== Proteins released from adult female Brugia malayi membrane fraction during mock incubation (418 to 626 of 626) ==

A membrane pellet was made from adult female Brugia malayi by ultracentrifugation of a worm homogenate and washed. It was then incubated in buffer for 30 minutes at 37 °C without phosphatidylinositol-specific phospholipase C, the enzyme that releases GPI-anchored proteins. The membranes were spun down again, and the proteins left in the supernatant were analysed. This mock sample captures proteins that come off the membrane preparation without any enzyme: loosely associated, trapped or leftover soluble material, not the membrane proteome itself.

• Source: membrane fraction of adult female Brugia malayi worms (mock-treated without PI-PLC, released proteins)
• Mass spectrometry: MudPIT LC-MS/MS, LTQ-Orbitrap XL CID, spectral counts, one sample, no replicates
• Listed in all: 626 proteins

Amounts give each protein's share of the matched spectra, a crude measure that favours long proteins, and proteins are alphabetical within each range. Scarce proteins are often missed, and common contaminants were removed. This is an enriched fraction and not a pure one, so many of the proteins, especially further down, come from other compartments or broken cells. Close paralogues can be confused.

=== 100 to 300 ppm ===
• Bm10219 (Bm10219)
• Bm10358 (Bm10358)
• Bm10506 (Bm10506)
• Bm10834 (Bm10834)
• Uncharacterized protein (Bm11073)
• RRM domain-containing protein (Bm11223)
• Bm12897, isoform b (Bm12897)
• Bm16936 (Bm16936)
• Uncharacterized protein (Bm17430)
• Uncharacterized protein (Bm17718)
• Uncharacterized protein (Bm17797)
• Uncharacterized protein (Bm18020)
• Adenylosuccinate synthetase (Bm1_50695)
• Phosphatidylserine decarboxylase proenzyme (psd) from Wolbachia endosymbiont
• Orotidine 5'-phosphate decarboxylase (pyrF) from Wolbachia endosymbiont
• Src substrate cortactin, putative (WBGene00220761)
• WBGene00221966
• Major Facilitator Superfamily protein (WBGene00222064)
• WBGene00222077
• Mitochondrial ATPase inhibitor, IATP family protein (WBGene00222108)
• conserved hypothetical protein (WBGene00222142)
• WBGene00222153
• succinate dehydrogenase (WBGene00222197)
• WBGene00222286
• WBGene00222300
• WBGene00222546
• RNA recognition motif. (WBGene00222548)
• RING finger domain containing protein (WBGene00222555)
• WBGene00222649
• regulator of chromosome condensation, putative (WBGene00222659)
• Histidine acid phosphatase family protein (WBGene00222679)
• WBGene00222701
• BCL7, N-terminal conserver region family protein (WBGene00222714)
• WBGene00222749
• structure-specific recognition protein 1, putative (WBGene00222785)
• conserved hypothetical protein,hypothetical protein (WBGene00223000)
• Nematode cuticle collagen N-terminal domain containing protein (WBGene00223115)
• Histone H2A, putative (WBGene00223138)
• WBGene00223158
• WBGene00223233
• SGS domain containing protein (WBGene00223279)
• WBGene00223354
• 3-hydroxyacyl-CoA dehydrogenase type II, putative (WBGene00223398)
• ubiquitin thiolesterase homolog, putative (WBGene00223481)
• Cysteine rich repeat family protein (WBGene00223629)
• dihydrolipoamide S-acetyltransferase, putative (WBGene00223797)
• WD-repeat protein WDC146, putative (WBGene00223828)
• Pyruvate kinase, M2 isozyme, putative (WBGene00223851)
• KH domain containing protein (WBGene00223868)
• Core-2\/I-Branching enzyme family protein (WBGene00223871)
• ATP synthase epsilon chain, mitochondrial, putative (WBGene00224019)
• WBGene00224031
• MSP domain protein, putative VAP (WBGene00224057)
• WBGene00224067
• WBGene00224125
• SNARE domain containing protein (WBGene00224133)
• NLI interacting factor-like phosphatase family protein (WBGene00224135)
• glutamate--cysteine ligase, putative (WBGene00224150)
• WBGene00224179
• Adducin-related protein 1, putative (WBGene00224198)
• conserved hypothetical protein (WBGene00224261)
• WBGene00224307
• Pre-mrna cleavage factor, identical (WBGene00224328)
• Cold-shock DNA-binding domain containing protein (WBGene00224416)
• venom allergen antigen-like protein 1, putative (WBGene00224494)
• WBGene00224503
• WBGene00224533
• Nuclear movement protein (WBGene00224540)
• WBGene00224570
• DnaJ homolog subfamily B member 4, putative (WBGene00224621)
• aconitate hydratase, mitochondrial, putative (WBGene00224649)
• WBGene00224657
• WBGene00224685
• cleavage stimulation factor, putative (WBGene00224713)
• syntaxin A, putative (WBGene00224714)
• WBGene00224766
• OV39 antigen (Fragment)-like (WBGene00224794)
• RanBP1 domain containing protein (WBGene00224833)
• T-cell receptor beta chain ANA 11, putative (WBGene00224877)
• WBGene00224928
• Rnp, putative (WBGene00225029)
• WBGene00225047
• Armadillo\/beta-catenin-like repeat family protein (WBGene00225089)
• Legume-like lectin family protein (WBGene00225110)
• WBGene00225130
• WBGene00225172
• WBGene00225243
• Probable DNA topoisomerase II, putative (WBGene00225280)
• ARP2\/3 complex 16 kDa subunit, putative (WBGene00225295)
• WBGene00225314
• Major intrinsic protein (WBGene00225330)
• WBGene00225337
• WBGene00225389
• elongation factor 1-alpha, putative (WBGene00225457)
• TPR Domain containing protein (WBGene00225489)
• WBGene00225490
• cuticlin 1 precursor, putative (WBGene00225535)
• phosphoenolpyruvate carboxykinase (WBGene00225601)
• UBA\/TS-N domain containing protein (WBGene00225677)
• peptidyl-prolyl cis-trans isomerase 11, putative (WBGene00225715)
• WBGene00225728
• actin, putative (WBGene00225805)
• WBGene00225839
• orotate phosphoribosyltransferase family protein (WBGene00225897)
• 40S ribosomal protein S17, putative (WBGene00225936)
• Calcium binding EGF domain containing protein (WBGene00226026)
• WBGene00226095
• enhancer of rudimentary homolog, putative (WBGene00226146)
• WBGene00226274
• Ubiquinol-cytochrome C reductase hinge protein (WBGene00226308)
• Hypothetical 60.2 kDa protein T27F2.1 in chromosome V, putative (WBGene00226312)
• LEM domain containing protein (WBGene00226371)
• WBGene00226398
• WBGene00226445
• RING finger protein 4, putative (WBGene00226465)
• Surp module family protein (WBGene00226487)
• WBGene00226496
• WBGene00226503
• BC040823 protein, putative (WBGene00226580)
• MRG family protein (WBGene00226641)
• WBGene00226678
• WBGene00226745
• Rnp, putative (WBGene00226885)
• WBGene00227074
• WBGene00227098
• G protein pathway suppressor 1, putative (WBGene00227184)
• KH domain containing protein (WBGene00227189)
• WBGene00227214
• NAC domain containing protein (WBGene00227237)
• adaptor-related protein complex 2, beta 1 subunit, putative (WBGene00227347)
• 6-phosphofructokinase, putative (WBGene00227349)
• WBGene00227372
• Mpp10 protein (WBGene00227396)
• WBGene00227430
• U2 auxiliary factor 65 kDa subunit, putative (WBGene00227441)
• WBGene00227554
• cuticle collagen 34, putative (WBGene00227669)
• oxidoreductase, zinc-binding dehydrogenase family protein (WBGene00227821)
• ETC complex I subunit conserved region family protein (WBGene00227862)
• Integrin beta pat-3 precursor, putative (WBGene00227872)
• Thrombospondin type 1 domain containing protein (WBGene00228131)
• Glycogen synthase, putative (WBGene00228134)
• WBGene00228154
• ShTK domain containing protein (WBGene00228202)
• WBGene00228327
• Collagenase NC10 and Endostatin family protein (WBGene00228353)
• WBGene00228620
• BED zinc finger family protein (WBGene00228934)
• WBGene00229185
• lactoylglutathione lyase, putative (WBGene00229344)
• Ubiquitin conjugating enzyme protein 13, putative (WBGene00229428)
• WBGene00229478
• GGL domain containing protein (WBGene00229520)
• WBGene00229590
• collagen, putative (WBGene00229620)
• PWWP domain containing protein (WBGene00229654)
• 14-3-3-like protein 2, putative (WBGene00229844)
• WBGene00229896
• WBGene00230033
• replication factor A 73 kDa subunit, putative (WBGene00230122)
• Protein cec-1., putative (WBGene00230141)
• RAS-like GTP-binding protein RhoA, putative (WBGene00230416)
• Cuticle collagen sqt-1, putative (WBGene00230439)
• conserved hypothetical protein (WBGene00230488)
• Chloride intracellular channel exc-4 (Excretory canal abnormal protein4), putative (WBGene00230639)
• alpha-1 collagen type IX, putative (WBGene00230752)
• collagen, putative (WBGene00230754)
• Cuticle collagen dpy-7 precursor, putative (WBGene00230777)
• WBGene00230947
• Transthyretin-like family protein (WBGene00231041)
• Troponin T, putative (WBGene00231046)
• WBGene00231406
• Conserved hypothetical protein, putative (WBGene00231432)
• WBGene00232899
• WBGene00233119
• WBGene00233212
• 60S ribosomal protein L22, putative (WBGene00233242)
• 2,3-bisphosphoglycerate-independent phosphoglycerate mutase, putative (WBGene00233578)
• Proteasome A-type and B-type family protein (WBGene00233929)
• proteasome subunit alpha type 3, putative (WBGene00233937)
• WBGene00233948
• Glutamate-rich WD-repeat protein 1, putative (WBGene00233954)
• Probable ATP-dependent RNA helicase p47 homolog, putative (WBGene00233959)
• RNA-dependent helicase, putative (WBGene00233961)
• T-complex protein 1, delta subunit, putative (WBGene00233965)
• T-complex protein 1, beta subunit, putative (WBGene00233969)
• T-complex protein 1, gamma subunit, putative (WBGene00233970)
• 40S ribosomal protein S13, putative (WBGene00233980)
• U5 snRNP-associated 102 kDa protein, putative (WBGene00233996)
• glutamine synthetase, putative (WBGene00234013)
• glycogen synthase kinase, putative (WBGene00234056)
• Mitotic checkpoint protein BUB3, putative (WBGene00234062)
• dihydrolipoyl dehydrogenase, mitochondrial precursor, putative (WBGene00234093)
• Histone deacetylase 1, putative (WBGene00234094)
• 26S proteasome regulatory subunit rpn11, putative (WBGene00234130)
• ATP synthase F1, delta subunit family protein (WBGene00234146)
• U6 snRNA-associated Sm-like protein LSm7, putative (WBGene00234174)
• WBGene00234196
• UDP-glucose pyrophosphorylase, putative (WBGene00234224)
• 40S ribosomal protein S28, putative (WBGene00234343)
• conserved hypothetical protein (WBGene00234941)
• WBGene00234963
• WBGene00255501
• WBGene00268616
• WBGene00269199
• WBGene00269266
• WBGene00269368
• membrane protein (WP_011256773.1) from Wolbachia endosymbiont
• PDZ domain-containing protein (WP_011256967.1) from Wolbachia endosymbiont